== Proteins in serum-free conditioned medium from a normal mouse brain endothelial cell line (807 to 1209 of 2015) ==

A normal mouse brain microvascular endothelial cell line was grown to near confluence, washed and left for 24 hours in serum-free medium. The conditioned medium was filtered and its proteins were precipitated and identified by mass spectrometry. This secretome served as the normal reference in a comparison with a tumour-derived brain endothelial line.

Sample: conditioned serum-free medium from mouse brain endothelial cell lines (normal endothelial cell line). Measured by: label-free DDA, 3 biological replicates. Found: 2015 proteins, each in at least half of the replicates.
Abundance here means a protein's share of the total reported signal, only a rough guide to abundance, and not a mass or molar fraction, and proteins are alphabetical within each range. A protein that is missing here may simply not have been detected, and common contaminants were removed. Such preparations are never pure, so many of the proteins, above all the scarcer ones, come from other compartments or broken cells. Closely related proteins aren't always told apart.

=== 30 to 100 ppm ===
Abracl; Acadl: annotated in: mitochondrion; Acot7: annotated in: cytoplasm and cytosol; Acot9: annotated in: mitochondrion; Acp6: annotated in: mitochondrion; Adam15: annotated in: endomembrane system and cell junction; Adam9: annotated in: cell membrane; Adamts5: annotated in: secreted and extracellular space; Adgrf5: annotated in: cell membrane; Adgrl2: annotated in: postsynaptic cell membrane; Adh5: annotated in: cytoplasm; Aebp1: annotated in: secreted and cytoplasm; Afdn: annotated in: cell junction and adherens junction; Agfg1: annotated in: nucleus and cytoplasmic vesicle; Agrn: annotated in: synapse and cell membrane; Ahnak2; Aifm1: annotated in: mitochondrion and cytoplasm; Ak2: annotated in: mitochondrion.
Alcam: annotated in: cell membrane and cell projection; Aldh9a1: annotated in: cytoplasm and cytosol; Alyref: annotated in: nucleus and cytoplasm; Anxa7; Ap1b1: annotated in: cytoplasmic vesicle and clathrin-coated vesicle membrane; Ap2a1: annotated in: cell membrane and membrane; Apex1: annotated in: nucleus and nucleolus; Api5: annotated in: nucleus and cytoplasm; Arhgef7: annotated in: cell junction and focal adhesion; Arpc5l: annotated in: cytoplasm and cytoskeleton; Arpin: annotated in: cell projection and lamellipodium; Asah2: annotated in: cell membrane and membrane raft; Asl; Ass1: annotated in: cytoplasm and cytosol; Atp6v1b2: annotated in: apical cell membrane and melanosome; Atxn2l: annotated in: membrane and cytoplasm; B4galt5: annotated in: Golgi; B4gat1: annotated in: Golgi.
Bclaf1: annotated in: cytoplasm and nucleus; Blvrb: annotated in: cytoplasm; Bmp4: annotated in: secreted and extracellular space; Bola2: annotated in: cytoplasm and nucleus; Bsg: annotated in: cell membrane and photoreceptor inner segment; Btf3: annotated in: cytoplasm and nucleus; Bub3: annotated in: nucleus and chromosome; Bzw1; C4b: annotated in: secreted and cell surface; Cab39: annotated in: cytoplasm; Cand1: annotated in: cytoplasm and nucleus; Canx: annotated in: endoplasmic reticulum and mitochondrion; Capn2: annotated in: cytoplasm and cell membrane; Cbr1: annotated in: cytoplasm; Ccn4: annotated in: secreted; Cd200: annotated in: cell membrane; Cd2ap: annotated in: cytoplasm and cytoskeleton; Cdk1: annotated in: nucleus and cytoplasm.
Cdk6: annotated in: cytoplasm and nucleus; Cdv3: annotated in: cytoplasm; Ces2g; Cgnl1: annotated in: cell junction and tight junction; Chid1: annotated in: secreted and lysosome; Chordc1; Chst1: annotated in: Golgi; Ckap4: annotated in: endoplasmic reticulum and cell membrane; Clca3a1: annotated in: cell membrane; Clip1: annotated in: cytoplasm and cytoskeleton; Cnpy3: annotated in: endoplasmic reticulum; Col6a1: annotated in: secreted and extracellular space; Copb1: annotated in: cytoplasm and Golgi; Cope: annotated in: cytoplasm and Golgi; Cops2: annotated in: cytoplasm and nucleus; Cops3: annotated in: cytoplasm and nucleus; Cops6: annotated in: cytoplasm and nucleus; Copz1: annotated in: cytoplasm and Golgi.
Cox6b1: annotated in: mitochondrion; Cpped1: annotated in: cytoplasm; Creld2: annotated in: endoplasmic reticulum; Crk: annotated in: cytoplasm and cell membrane; Csde1: annotated in: cytoplasm and stress granule; Cse1l: annotated in: cytoplasm and nucleus; Csrp2: annotated in: nucleus; Cstb: annotated in: cytoplasm; Ctnnd1: annotated in: cell junction and adherens junction; Ctps1: annotated in: cytoplasm and cytosol; Cul1; Cul3: annotated in: nucleus and Golgi; Cyb5a: annotated in: endoplasmic reticulum and microsome membrane; Cyb5r3: annotated in: endoplasmic reticulum and mitochondrion; Cyfip1: annotated in: cytoplasm and perinuclear region; Czib; Dab2: annotated in: cytoplasmic vesicle and clathrin-coated vesicle membrane; Dbn1: annotated in: cytoplasm and cell projection.
Dchs1: annotated in: cell membrane; Dcps: annotated in: cytoplasm and nucleus; Ddah2: annotated in: cytoplasm and mitochondrion; Ddt: annotated in: cytoplasm; Ddx1: annotated in: nucleus and cytoplasm; Dhx15: annotated in: nucleus and nucleolus; Dhx9: annotated in: nucleus and nucleoplasm; Dip2b: annotated in: cell projection and dendrite; Dipk2b: annotated in: secreted; Dnaja1: annotated in: membrane and cytoplasm; Dnajc10: annotated in: endoplasmic reticulum; Dnm1l: annotated in: cytoplasm and cytosol; Dnm2: annotated in: cytoplasm and cytoskeleton; Dnmt1: annotated in: nucleus and cytoplasm; Dnpep: annotated in: cytoplasm; Drg1: annotated in: nucleus and cytoplasm; Dync1i2: annotated in: cytoplasm and cytoskeleton; Dynlrb1: annotated in: cytoplasm and cytoskeleton.
Efhd2: annotated in: membrane raft; Efnb2: annotated in: cell membrane and cell junction; Eftud2: annotated in: nucleus; Eif1: annotated in: cytoplasm; Eif1ax: annotated in: cytoplasm; Eif2s2: annotated in: cytoplasm and cytosol; Eif3e: annotated in: cytoplasm and nucleus; Eif3g: annotated in: cytoplasm and nucleus; Eif3j2: annotated in: cytoplasm; Eif4e: annotated in: cytoplasm and p-body; Eif4g1: annotated in: cytoplasm and nucleus; Eif4h: annotated in: cytoplasm and perinuclear region; Eif5b: annotated in: cytoplasm; Eif6: annotated in: cytoplasm and nucleus; Eml2: annotated in: cytoplasm and cytoskeleton; Enoph1: annotated in: cytoplasm and nucleus; Epb41l2: annotated in: cytoplasm and cytoskeleton; Ephb4: annotated in: cell membrane.
Erc1: annotated in: cytoplasm and cytoskeleton; Ero1a: annotated in: endoplasmic reticulum and Golgi; Esam: annotated in: cell junction and adherens junction; Ext1: annotated in: Golgi and endoplasmic reticulum; Ext2: annotated in: Golgi and endoplasmic reticulum; Fam3c: annotated in: secreted and cytoplasmic vesicle; Farsb: annotated in: cytoplasm; Fbn1: annotated in: secreted and extracellular space; Flii: annotated in: nucleus and cytoplasm; Flrt3: annotated in: cell membrane and presynaptic cell membrane; Fnta; Fuca2: annotated in: secreted; Fxr1: annotated in: cytoplasm and cytoplasmic ribonucleoprotein granule; Galnt2: annotated in: Golgi and secreted; Gas6: annotated in: secreted; Gba1: annotated in: lysosome; Gclc; Gclm.
Gda; Gfus; Gm2a: annotated in: lysosome; Gmps: annotated in: cytoplasm and cytosol; Gnas: annotated in: cell membrane and apical cell membrane; Gnb1; Gnpda2: annotated in: cytoplasm; Gpx1: annotated in: cytoplasm and mitochondrion; Grb2: annotated in: nucleus and cytoplasm; Grk3: annotated in: postsynapse and presynapse; Gsn: annotated in: cytoplasm and cytoskeleton; Gxylt1: annotated in: membrane; H1-2: annotated in: nucleus and chromosome; Hadh: annotated in: mitochondrion and nucleus; Hdlbp: annotated in: cytoplasm and nucleus; Hip1: annotated in: cytoplasm and nucleus; Hip1r: annotated in: cytoplasm and perinuclear region; Hmbs: annotated in: cytoplasm and cytosol.
Hmcn1: annotated in: secreted and extracellular space; Hmga2: annotated in: nucleus; Hmgb2: annotated in: nucleus and chromosome; Hmox2: annotated in: microsome membrane and endoplasmic reticulum; Hnrnph1: annotated in: nucleus and nucleoplasm; Hnrnpr; Hs6st1: annotated in: membrane; Iars1: annotated in: cytoplasm and cytosol; Idh3a: annotated in: mitochondrion; Idi1: annotated in: peroxisome; Ids: annotated in: lysosome; Idua: annotated in: lysosome; Il1rap: annotated in: cell membrane and secreted; Il24: annotated in: secreted; Impa1: annotated in: cytoplasm; Inhba: annotated in: secreted; Isg15: annotated in: cytoplasm and secreted; Itpa: annotated in: cytoplasm.
Jag1: annotated in: membrane and cell membrane; Khdrbs1: annotated in: nucleus and cytoplasm; Khsrp: annotated in: nucleus and cytoplasm; Kpna2: annotated in: cytoplasm and nucleus; Kpna3: annotated in: cytoplasm and nucleus; Kpna4: annotated in: cytoplasm and nucleus; Lancl1: annotated in: cytoplasm and cell membrane; Lars1: annotated in: cytoplasm; Layn: annotated in: membrane; Lgals3: annotated in: cytoplasm and nucleus; Lgals3bp: annotated in: secreted and extracellular space; Lman1: annotated in: endoplasmic reticulum and Golgi; Lpp: annotated in: nucleus and cytoplasm; Lrp6: annotated in: cell membrane and endoplasmic reticulum; Lrp8: annotated in: cell membrane and secreted; Lsm2: annotated in: nucleus; Lsm7: annotated in: nucleus; Lsm8: annotated in: nucleus.
Lxn: annotated in: cytoplasm; Macf1: annotated in: cytoplasm and cytoskeleton; Magoh: annotated in: nucleus and cytoplasm; Man1a2: annotated in: Golgi; Mapk14: annotated in: cytoplasm and nucleus; Mapk3: annotated in: cytoplasm and nucleus; Mat2a; Mcm2: annotated in: nucleus and chromosome; Mcm7: annotated in: nucleus and chromosome; Memo1; Met: annotated in: membrane; Metap1: annotated in: cytoplasm; Mmp19: annotated in: cell membrane and secreted; Mmrn2: annotated in: secreted and extracellular space; Mov10: annotated in: cytoplasm and p-body; Mtap: annotated in: cytoplasm and nucleus; Mtdh: annotated in: endoplasmic reticulum and nucleus; Myg1: annotated in: nucleus and nucleoplasm.
Myof: annotated in: cell membrane and nucleus; Naa20: annotated in: cytoplasm and nucleus; Naa25: annotated in: cytoplasm; Naa50: annotated in: cytoplasm and nucleus; Naca: annotated in: cytoplasm and nucleus; Napa: annotated in: cell membrane; Nars1: annotated in: cytoplasm; Ncam1: annotated in: cell membrane; Ndst1: annotated in: Golgi; Nectin2: annotated in: cell membrane; Nenf: annotated in: secreted and extracellular space; Nepn: annotated in: secreted; Nes; Nid2: annotated in: secreted and extracellular space; Nif3l1: annotated in: cytoplasm and nucleus; Nit2: annotated in: cytoplasm; Nln: annotated in: mitochondrion and cytoplasm; Nmt1: annotated in: cytoplasm and cytosol.
Npepl1; Npnt: annotated in: secreted and extracellular space; Nptn: annotated in: cell membrane and postsynaptic density; Nras: annotated in: cell membrane and Golgi; Nrbp1: annotated in: cytoplasm and cell cortex; Ntn1: annotated in: secreted and cytoplasm; Nudt9: annotated in: mitochondrion; Numa1: annotated in: nucleus and nucleoplasm; Ogdh: annotated in: mitochondrion and nucleus; Osbp: annotated in: cytoplasm and cytosol; Ostf1: annotated in: cytoplasm; Pabpc4; Pacsin2: annotated in: cytoplasm and cytoskeleton; Pafah1b2: annotated in: cytoplasm; Pakap: annotated in: apical cell membrane; Palld: annotated in: cytoplasm and cytoskeleton; Pcbp1: annotated in: nucleus and cytoplasm; Pcbp2: annotated in: nucleus and cytoplasm.
Pcdh1; Pcdhgc3; Pcmt1: annotated in: cytoplasm and cytosol; Pdap1; Pdcd5; Pdcd6: annotated in: endoplasmic reticulum and cytoplasmic vesicle; Pdgfb: annotated in: secreted; Pdxk: annotated in: cytoplasm and cytosol; Pea15: annotated in: cytoplasm; Pepd; Pex19: annotated in: cytoplasm and peroxisome; Pfas: annotated in: cytoplasm; Pfdn1; Pfdn2: annotated in: nucleus and cytoplasm; Pfkl: annotated in: cytoplasm; Pgls: annotated in: cytoplasm; Pgp; Phldb2: annotated in: cytoplasm and membrane.
Plaa: annotated in: nucleus and cytoplasm; Plat: annotated in: secreted and extracellular space; Plcb3: annotated in: cytoplasm and membrane; Podxl: annotated in: apical cell membrane and cell projection; Poglut3: annotated in: endoplasmic reticulum; Ppp1cb: annotated in: cytoplasm and nucleus; Ppp1r14b: annotated in: cytoplasm; Ppp1r7: annotated in: nucleus; Ppp2r2a; Ppp3ca: annotated in: cytoplasm and cell membrane; Ppp4c: annotated in: cytoplasm and nucleus; Ppp6c: annotated in: mitochondrion and cytoplasm; Ppt2: annotated in: lysosome; Prg2: annotated in: secreted; Prpf3: annotated in: nucleus; Prps1l3; Prss23: annotated in: secreted; Psmb3: annotated in: cytoplasm and nucleus.
Psmc1: annotated in: cytoplasm and nucleus; Psmc5: annotated in: cytoplasm and nucleus; Psmc6: annotated in: cytoplasm and nucleus; Psmd1; Psmd14; Psmd5; Psme2; Psme3: annotated in: nucleus and cytoplasm; Pter: annotated in: cytoplasm and cytosol; Ptk2: annotated in: cell junction and focal adhesion; Ptpa: annotated in: cytoplasm and nucleus; Puf60: annotated in: nucleus; Purb: annotated in: nucleus; Pxn: annotated in: cytoplasm and cytoskeleton; Pygb; Ester hydrolase C11orf54 homolog (Q91V76): annotated in: nucleus and cytoplasm; Rab5c: annotated in: cell membrane and early endosome membrane; Rai14: annotated in: cytoplasm and cytoskeleton.
Ralb: annotated in: cell membrane and midbody; Rcn1: annotated in: endoplasmic reticulum; Rexo2: annotated in: mitochondrion and cytoplasm; Rigi: annotated in: cytoplasm and cell projection; Rnaseh2a: annotated in: nucleus; Rnf213: annotated in: cytoplasm and cytosol; Rnpep: annotated in: secreted; Robo4; Rpa1: annotated in: nucleus and pml body; Rpe; Rpl11: annotated in: nucleus and nucleolus; Rpl19: annotated in: cytoplasm; Rpl23: annotated in: cytoplasm; Rpl26: annotated in: cytoplasm; Rpl28: annotated in: cytoplasm; Rpl35: annotated in: cytoplasm; Rpl36a-ps1; Rpl9-ps6.
Rps15: annotated in: cytoplasm; Rps23: annotated in: cytoplasm and cytosol; Rps27l; Rps6: annotated in: cytoplasm and nucleus; Rras2: annotated in: cell membrane and Golgi; Rrm1: annotated in: cytoplasm; Rsl1d1: annotated in: nucleus and nucleolus; Rtcb: annotated in: nucleus and cytoplasm; Rtn4: annotated in: endoplasmic reticulum and cell membrane; Ruvbl2: annotated in: nucleus and nucleoplasm; Samhd1: annotated in: nucleus and chromosome; Sbds: annotated in: cytoplasm and nucleus; Sec23b: annotated in: cytoplasmic vesicle and copii-coated vesicle membrane; Sema7a: annotated in: cell membrane; Septin8: annotated in: cytoplasm and cytoskeleton; Serpinb9; Serpinf1: annotated in: secreted and melanosome; Sf3b1: annotated in: nucleus.
Sh3gl1: annotated in: cytoplasm and early endosome membrane; Shank3: annotated in: cytoplasm and synapse; Sil1: annotated in: endoplasmic reticulum; Slc25a5: annotated in: mitochondrion and membrane; Slc3a2: annotated in: apical cell membrane and cell membrane; Slk: annotated in: cytoplasm; Smc3: annotated in: nucleus and chromosome; Snrnp70: annotated in: nucleus and nucleoplasm; Snrpa: annotated in: nucleus; Snrpa1: annotated in: nucleus; Snrpd1: annotated in: cytoplasm and cytosol; Snx3: annotated in: early endosome and cytoplasmic vesicle; Snx5: annotated in: endosome and early endosome; Sod2: annotated in: mitochondrion; Sorbs3: annotated in: cell junction and focal adhesion; Srgn: annotated in: cytoplasmic granule and cytolytic granule; Srsf9: annotated in: nucleus; Ssb: annotated in: nucleus.
St6gal1: annotated in: Golgi and secreted; Stxbp1: annotated in: cytoplasm and cytosol; Sugt1: annotated in: cytoplasm and nucleus; Sumo1: annotated in: nucleus and cytoplasm; Sumo2: annotated in: nucleus and pml body; Tagln: annotated in: cytoplasm; Tbcb: annotated in: cytoplasm and cytoskeleton; Tcerg1: annotated in: nucleus; Tes: annotated in: cytoplasm and cell junction; Tfrc: annotated in: cell membrane and melanosome; Tgfb2: annotated in: secreted and extracellular space; Tgfb3: annotated in: secreted and extracellular space; Tgfbi: annotated in: secreted and extracellular space; Thbd: annotated in: membrane; Thrap3: annotated in: nucleus and nucleoplasm; Tmem132a: annotated in: Golgi and endoplasmic reticulum; Tnks1bp1: annotated in: nucleus and cytoplasm; Tpd52l2.
Trim28: annotated in: nucleus; Tsg101: annotated in: cytoplasm and early endosome membrane; Ttll12: annotated in: cytoplasm and midbody; Tuba1c: annotated in: cytoplasm and cytoskeleton; Tubb4a: annotated in: cytoplasm and cytoskeleton; Twsg1: annotated in: secreted; Txndc12: annotated in: endoplasmic reticulum; Tyms: annotated in: nucleus and cytoplasm; U2af2: annotated in: nucleus; Ube2i: annotated in: nucleus and cytoplasm; Ube2k: annotated in: cytoplasm; Uchl3: annotated in: cytoplasm; Umps; Usp5: annotated in: cytoplasm and stress granule; Usp7: annotated in: nucleus and cytoplasm; Utrn; Vapa: annotated in: endoplasmic reticulum and cell membrane; Vars1.
Vbp1: annotated in: cytoplasm and nucleus; Vps26a: annotated in: cytoplasm and endosome membrane; Vps28: annotated in: cell membrane and late endosome membrane; Wdr12: annotated in: nucleus and nucleolus; Ybx1: annotated in: cytoplasm and nucleus; Znf207: annotated in: nucleus and chromosome; Zyx: annotated in: cytoplasm and cytoskeleton.